TBL1XR1, F-box-like/WD repeat-containing protein TBL1XR1, Homo sapiens (entries 1 to 258 of 776)

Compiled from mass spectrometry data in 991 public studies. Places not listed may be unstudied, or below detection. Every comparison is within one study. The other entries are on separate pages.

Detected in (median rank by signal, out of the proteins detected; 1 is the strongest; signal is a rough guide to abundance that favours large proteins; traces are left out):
D283 Med cells: no. 670 of 9600 (1 study)
KYSE-270 cells: no. 630 of 8300 (1 study)
mammary xenograft tumor (Homo sapiens with Mus musculus): no. 740 of 8100 (1 study)
Merkel cell carcinoma xenograft tumor (Homo sapiens with Mus musculus): no. 890 of 11000 (1 study)
lymphoma cell lines: no. 860 of 9100 (1 study)
CD34+ hematopoietic stem/progenitor cells: no. 790 of 7000 (1 study)
T-ALL cells: no. 830 of 7500 (1 study)
A-498 cells: no. 830 of 7400 (1 study)
MUTZ-3 cells: no. 640 of 4200 (1 study)
SW1710 cells: no. 510 of 2500 (1 study)
low-grade serous ovarian cancer cells: no. 600 of 3400 (1 study)
H441 cells: no. 910 of 7600 (3 studies, 790 to 1200)
RPMI-8226 cells: no. 830 of 6200 (2 studies, 800 to 860)
OECM-1 cells: no. 860 of 6700 (1 study)
neuroblastoma cells: no. 660 of 3800 (1 study)
OVCAR-3 cells: no. 950 of 7300 (3 studies, 910 to 1400)
Ewing sarcoma cells: no. 990 of 7300 (1 study)
RS4;11 cells: no. 910 of 5800 (1 study)
VM-Cub-1 cells: no. 590 of 2400 (1 study)
JJN-3 cells: no. 1100 of 8400 (1 study)
SCC13 cells: no. 800 of 4400 (1 study)
cultured breast cell line: no. 1000 of 6900 (1 study)
MOLT-4 cells: no. 940 of 5600 (2 studies, 890 to 980)
SEM cells: no. 1100 of 8100 (1 study)
ME-1 cells: no. 960 of 5800 (1 study)
NALM-6 cells: no. 1100 of 8100 (1 study)
Jurkat cells: no. 1000 of 6200 (17 studies, middle half 870 to 1100)
MM.1S cells: no. 960 of 5400 (7 studies, 700 to 1800)
SKOV3-IP1 cells: no. 1100 of 6300 (1 study)
SK-N-BE(2) cells: no. 1100 of 6600 (2 studies, 840 to 1300)
peripheral blood AML blasts: no. 1000 of 5500 (1 study)
bronchial epithelial cells (Homo sapiens with Severe acute respiratory syndrome coronavirus 2): no. 990 of 5400 (1 study)
PL-21 cells: no. 1000 of 5700 (1 study)
gastric cancer cell lines: no. 1200 of 7500 (1 study)
HPB-ALL cells: no. 780 of 3200 (1 study)
SNU-C5 cells (Homo sapiens with Escherichia coli): no. 1300 of 9100 (1 study)
Kasumi-1 cells: no. 940 of 4500 (3 studies, 380 to 1300)
KG-1a cells: no. 1100 of 6000 (1 study)
bronchial epithelial cells (Homo sapiens with Severe acute respiratory syndrome-related coronavirus): no. 1000 of 5400 (1 study)
SU.86.86 cells: no. 1300 of 7900 (1 study)
1411H cells: no. 650 of 2100 (1 study)
MM6 cells: no. 1100 of 5900 (1 study)
pericytes: no. 1200 of 6500 (1 study)
LOUCY cells: no. 880 of 3600 (1 study)
HT-29 cells: no. 1200 of 7100 (6 studies, 850 to 2300)
SNU-C5 cells: no. 1300 of 8000 (1 study)
LS180 cells: no. 1500 of 11000 (1 study)
OCI-AML2 cells: no. 1100 of 5200 (2 studies, 960 to 1200)
BT-20 cells: no. 1200 of 6000 (2 studies, 1100 to 1200)
BT-474 cells: no. 1100 of 5800 (4 studies, 1000 to 1600)
thymus: no. 820 of 3100 (1 study)
bronchial epithelial cells: no. 1100 of 5500 (1 study)
SW480 cells: no. 1300 of 7400 (6 studies, 660 to 2000)
451Lu cells: no. 940 of 4000 (1 study)
SW1990 cells: no. 1300 of 7000 (1 study)
PLB-985 cells: no. 1200 of 5900 (1 study)
HCC1937 cells: no. 960 of 4100 (1 study)
PSN1 cells: no. 1400 of 8900 (1 study)
SKM-1 cells: no. 1200 of 6000 (1 study)
JeKo-1 cells: no. 1100 of 5500 (1 study)
Flp-In T-REx 293 cells: no. 1400 of 8300 (1 study)
EOL-1 cells: no. 1200 of 5900 (1 study)
1321N1 cells: no. 1600 of 11000 (1 study)
peripheral blood leukemia cells: no. 1200 of 5600 (3 studies, 940 to 1300)
TIG-3 cells: no. 1300 of 6700 (1 study)
memory T cells: no. 1100 of 5500 (1 study)
cultured cancer cells: no. 1400 of 8300 (1 study)
HL-60 cells: no. 1100 of 5400 (5 studies, 810 to 1500)
N/TERT-1 keratinocytes: no. 1300 of 6900 (1 study)
Ewing sarcoma xenograft tumors (Homo sapiens with Mus musculus): no. 1200 of 5600 (1 study)
MV4-11 cells: no. 1200 of 6300 (6 studies, 900 to 2200)
iPSC-derived retinal pigment epithelium: no. 1400 of 7600 (1 study)
KBM-7 cells: no. 1400 of 7500 (1 study)
P12-ICHIKAWA cells: no. 910 of 3300 (1 study)
MOLM-13 cells: no. 1200 of 5800 (3 studies, 1200 to 1300)
naive T cells: no. 1200 of 5400 (1 study)
CCRF-CEM cells: no. 970 of 3600 (1 study)
HBLAK cells: no. 790 of 2400 (1 study)
blastocyst: no. 1200 of 5800 (1 study)
ARPE-19 cells: no. 1300 of 6600 (2 studies, 850 to 1800)
KG-1 cells: no. 1300 of 6000 (1 study)
T47D cells: no. 1100 of 4800 (7 studies, 520 to 1700)
C-28/I2 cells: no. 1000 of 3800 (1 study)
low-grade serous ovarian carcinoma cell lines: no. 1200 of 5500 (1 study)
BLM cells: no. 1400 of 7700 (1 study)
U1 cells (Homo sapiens with Human immunodeficiency virus 1): no. 1300 of 6400 (1 study)
diffuse intrinsic pontine glioma cells: no. 1000 of 3800 (1 study)
olfactory neuroepithelial cells: no. 900 of 2900 (1 study)
epithelial cells: no. 880 of 2900 (1 study)
CD34+ bone marrow cells: no. 1100 of 4100 (1 study)
naive pluripotent stem cells: no. 1100 of 4300 (1 study)
A431 cells: no. 1500 of 7900 (3 studies, 1200 to 1700)
A431/CCKBR cells: no. 990 of 3500 (1 study)
HT-1080 cells: no. 1200 of 5000 (5 studies, 500 to 2300)
induced regulatory T cells: no. 1000 of 3500 (1 study)
HEL92.1.7 cells: no. 1300 of 5800 (1 study)
pericytes (Homo sapiens with Human immunodeficiency virus 1 with Severe acute respiratory syndrome coronavirus 2): no. 1400 of 6500 (1 study)
T2 cells: no. 1200 of 4700 (1 study)
ALL-SIL cells: no. 970 of 3300 (1 study)
OCI-AML5 cells: no. 1300 of 5900 (1 study)
RMG-1 cells: no. 860 of 2500 (1 study)
Panc 10.05 cells: no. 1300 of 5500 (1 study)
Mono-Mac-6 cells: no. 1300 of 6000 (1 study)
AML cells: no. 1300 of 5800 (4 studies, 830 to 1800)
AsPC-1 cells: no. 1300 of 5300 (2 studies, 1200 to 1300)
acute myeloid leukemia cells: no. 1100 of 4300 (1 study)
SW620 cells: no. 1400 of 6500 (5 studies, 930 to 1900)
NCI-H929 cells: no. 1600 of 8500 (1 study)
KM12L4a cells: no. 1300 of 5600 (1 study)
NT2 cells: no. 1400 of 6100 (2 studies, 1300 to 1500)
DAOY cells: no. 1400 of 5900 (2 studies, 1100 to 1600)
RKO cells: no. 1400 of 5900 (7 studies, 1200 to 2400)
RD cells: no. 1600 of 7700 (2 studies, 1300 to 1900)
SIG-M5 cells: no. 1400 of 5800 (1 study)
MEL202 R625G-DEG cells: no. 1600 of 7900 (1 study)
PC-3 and PC-3M cells: no. 910 of 2600 (1 study)
DLD-1 cells: no. 1200 of 4200 (8 studies, middle half 970 to 1500)
pericytes (Homo sapiens with Severe acute respiratory syndrome coronavirus 2): no. 1400 of 6500 (1 study)
N/TERT keratinocytes: no. 1200 of 4700 (1 study)
ML-2 cells: no. 1400 of 5800 (1 study)
PEER cells: no. 1000 of 3400 (1 study)
medulloblastoma tumor: no. 1600 of 8300 (1 study)
BxPC-3 cells: no. 1000 of 3300 (3 studies, 1000 to 1300)
Calu-3 cells (Homo sapiens with Severe acute respiratory syndrome coronavirus 2): no. 1600 of 7400 (4 studies, 900 to 2000)
SCaBER cells: no. 1300 of 5400 (1 study)
luminal progenitor cells: no. 1400 of 5800 (1 study)
KARPAS-45 cells: no. 1100 of 3400 (1 study)
NCI-H1975 cells: no. 1400 of 5500 (2 studies, 1100 to 1600)
urothelial cells (Homo sapiens with BK polyomavirus): no. 1600 of 7500 (1 study)
hematopoietic stem cells: no. 1100 of 3500 (1 study)
A673 cells: no. 1400 of 5900 (2 studies, 1300 to 1500)
medulloblastoma: no. 1600 of 7700 (2 studies)
PL45 cells: no. 910 of 2500 (1 study)
SK-BR-3 cells: no. 1400 of 5700 (2 studies, 1200 to 1600)
patient-derived glioblastoma cells: no. 1200 of 4100 (1 study)
RT-112 cells: no. 940 of 2600 (2 studies, 680 to 1200)
WM239A cells: no. 1600 of 7200 (1 study)
THP-1 cells (Homo sapiens with Semliki Forest virus): no. 1300 of 4900 (1 study)
UT-7 cells: no. 1400 of 5900 (1 study)
LM3 cells: no. 1400 of 5300 (1 study)
OCI-AML3 cells: no. 1200 of 4300 (3 studies, 1200 to 1700)
urothelial cells: no. 1600 of 7500 (1 study)
GAMG cells: no. 1600 of 7000 (2 studies, 1500 to 1600)
PNT1A cells: no. 1400 of 5300 (1 study)
SET-2 cells: no. 1500 of 5900 (1 study)
urothelial tumor cells: no. 1200 of 3700 (1 study)
Calu-3 cells: no. 1600 of 7400 (2 studies, 1300 to 2000)
MOLT-16 cells: no. 1100 of 3400 (1 study)
OPM-2 cells: no. 1700 of 8100 (1 study)
mobilized peripheral blood CD34+ cells: no. 1700 of 8300 (1 study)
Panc-1 cells: no. 1500 of 5900 (7 studies, 1300 to 3000)
LS1034 cells: no. 1700 of 7900 (1 study)
A549-hACE2 cells (Homo sapiens with Severe acute respiratory syndrome coronavirus 2): no. 1600 of 6700 (1 study)
ovarian carcinoma: no. 1300 of 4400 (1 study)
NCM460 cells: no. 710 of 1300 (1 study)
SUM159PT cells: no. 1400 of 5600 (5 studies, 990 to 1800)
GP2d cells: no. 1500 of 6200 (1 study)
DKFZ-BT40 cells: no. 1500 of 5600 (1 study)
HK-2 cells (Homo sapiens with Severe acute respiratory syndrome coronavirus 2): no. 1300 of 4300 (1 study)
KM12SM cells: no. 1600 of 6700 (1 study)
activated CD4+ T cells: no. 1100 of 3400 (1 study)
prostate cancer cells: no. 1600 of 7100 (3 studies, 1100 to 2600)
mammary epithelial and breast cancer cell lines: no. 1300 of 4300 (1 study)
HFF-1 cells: no. 1700 of 7200 (2 studies, 1600 to 1700)
NIH:OVCAR-3 cells: no. 1400 of 4900 (1 study)
HSB-2 cells: no. 1100 of 3300 (1 study)
WaGa cells (Homo sapiens with Merkel cell polyomavirus): no. 1300 of 4200 (1 study)
NB4 cells: no. 1400 of 4900 (2 studies, 1200 to 1600)
VCaP cells: no. 1700 of 7100 (1 study)
GSC456 glioblastoma stem cells: no. 1700 of 7000 (1 study)
HaCaT cells: no. 1400 of 4900 (6 studies, 750 to 2300)
THP-1 cells: no. 1400 of 4800 (17 studies, middle half 1000 to 1600)
ovarian tumor: no. 1700 of 7300 (3 studies, 1000 to 1900)
SK-N-BE(2)-C cells: no. 1400 of 4700 (1 study)
MKL-1 cells (Homo sapiens with Merkel cell polyomavirus): no. 1300 of 3900 (1 study)
OCI-Ly1 cells: no. 1800 of 7900 (1 study)
SK-N-BE(2) cells (Homo sapiens with Human alphaherpesvirus 3): no. 1500 of 5600 (1 study)
U937 cells: no. 1500 of 5400 (6 studies, 980 to 2300)
BJ-5ta cells: no. 1600 of 6400 (1 study)
glioblastoma cells: no. 1500 of 5400 (4 studies, 810 to 2800)
THP-1 macrophages: no. 1500 of 5500 (7 studies, 1200 to 3200)
umbilical cord blood: no. 960 of 2200 (1 study)
pancreatic stellate cells: no. 1300 of 4200 (1 study)
imBMEP-A cells: no. 1200 of 3500 (1 study)
SaOS-2 cells: no. 1500 of 5400 (2 studies, 1400 to 1600)
SD-1 cells: no. 1600 of 5700 (1 study)
CD8+ CAR-T cells: no. 1700 of 6400 (1 study)
HMC3 cells: no. 1900 of 8100 (2 studies, 1800 to 1900)
A549-hACE2 cells: no. 1700 of 6700 (1 study)
stem cell-derived cerebral organoids: no. 1500 of 5600 (1 study)
CD4+CCR6+ T cells: no. 1500 of 5000 (1 study)
EBC-1 cells: no. 1500 of 5000 (2 studies)
PC-3 cells: no. 1500 of 5200 (9 studies, middle half 1300 to 2000)
SW48 cells: no. 1200 of 3400 (1 study)
MKN cells: no. 990 of 2200 (1 study)
U-87 MG cells: no. 1900 of 7900 (2 studies, 1800 to 2000)
intestine: no. 1100 of 2600 (1 study)
HCA2 fibroblasts: no. 930 of 2000 (1 study)
MDA-MB-231-LM2 cells: no. 1600 of 5600 (1 study)
colon cancer cells: no. 1700 of 6100 (1 study)
SF188 cells: no. 1100 of 2800 (1 study)
skeletal muscle myotubes: no. 1200 of 3300 (1 study)
urothelial tumoroids: no. 1300 of 3800 (1 study)
ventricular zone: no. 1100 of 2600 (1 study)
MO3.13 cells: no. 890 of 1700 (3 studies, 800 to 1000)
tumor pericytes: no. 1600 of 5600 (1 study)
PeTa cells: no. 1300 of 3700 (1 study)
K562 cells: no. 1700 of 6100 (21 studies, middle half 1300 to 2400)
neural stem cells: no. 2000 of 8400 (2 studies, 1400 to 2600)
NB1 cells: no. 2000 of 8300 (2 studies, 1800 to 2100)
MDA-MB-468 cells: no. 1700 of 6200 (4 studies, 1300 to 1900)
MCF7 and T47D cells: no. 1900 of 7400 (1 study)
LP-1 cells: no. 2000 of 8100 (1 study)
H1975 cells: no. 1200 of 3000 (1 study)
astrocytes (Homo sapiens with Human immunodeficiency virus 1 with Severe acute respiratory syndrome coronavirus 2): no. 1600 of 5600 (1 study)
granulosa cells: no. 1600 of 5200 (2 studies, 1400 to 1800)
heart: no. 1200 of 2800 (1 study)
peripheral blood mononuclear cells: no. 1700 of 5900 (5 studies, 1300 to 2100)
A375R cells: no. 1700 of 5600 (1 study)
renal proximal tubular epithelial cells (Homo sapiens with BK polyomavirus): no. 1900 of 7500 (1 study)
K029A cells: no. 1800 of 6600 (1 study)
HEK293T cells (Homo sapiens with Severe acute respiratory syndrome coronavirus 2): no. 1600 of 5200 (1 study)
neural progenitor cells: no. 1900 of 7300 (3 studies, 1100 to 3300)
NCI-H1568 cells: no. 1900 of 7200 (1 study)
renal proximal tubular epithelial cells: no. 1900 of 7500 (1 study)
articular chondrocytes: no. 1900 of 7200 (1 study)
bone marrow leukemic blasts: no. 1000 of 2200 (1 study)
prostate tumor orthograft (Homo sapiens with Mus musculus): no. 1200 of 3000 (1 study)
Ramos cells: no. 1500 of 4500 (5 studies, 1200 to 1700)
metastatic pancreatic ductal adenocarcinoma tumor: no. 1900 of 7000 (1 study)
SK-MEL-147 cells: no. 2000 of 8000 (1 study)
SNU-387 cells: no. 1800 of 6300 (2 studies, 1100 to 2500)
HCT116 cells: no. 1700 of 5400 (32 studies, middle half 1300 to 2000)
TT cells: no. 2000 of 8100 (1 study)
iPSC-derived myoblasts: no. 1700 of 5700 (1 study)
synovial fibroblasts: no. 1800 of 6000 (1 study)
1BR3-hTERT cells: no. 2000 of 7400 (1 study)
pancreatic cancer cells: no. 1800 of 6300 (3 studies, 840 to 2700)
NUGC cells: no. 1100 of 2200 (1 study)
leukemic stem/progenitor cells: no. 2000 of 7800 (1 study)
HBEC3-KT cells: no. 1600 of 4600 (1 study)
KMS-34 cells: no. 1600 of 4700 (1 study)
SK-MEL-28 cells: no. 1900 of 7000 (2 studies)
LPS141 cells: no. 1900 of 6600 (1 study)
KM12C cells: no. 1900 of 6800 (1 study)
MDA-MB-415 cells: no. 1500 of 4000 (1 study)
EA.hy926 cells: no. 2100 of 7900 (2 studies, 1500 to 2600)
JSQ-3 cells: no. 1300 of 3300 (1 study)
NCI-H660 cells: no. 2300 of 9500 (1 study)
enteroids: no. 1900 of 6300 (1 study)
SH-SY5Y cells: no. 2000 of 7500 (13 studies, middle half 1700 to 2200)
CuFi-5 cells: no. 1400 of 3700 (1 study)
hTERT RPE-1 cells: no. 2000 of 7100 (3 studies, 1400 to 2200)
NT2-D1 cells: no. 1600 of 4800 (1 study)
astrocytes (Homo sapiens with Severe acute respiratory syndrome coronavirus 2): no. 1800 of 5600 (1 study)
skin tumor: no. 1900 of 6500 (1 study)
HGEK-16 gingival keratinocytes (Homo sapiens with Aggregatibacter aphrophilus with Aggregatibacter actinomycetemcomitans): no. 1400 of 3300 (1 study)
pancreatic tumor: no. 2200 of 8200 (2 studies, 1800 to 2500)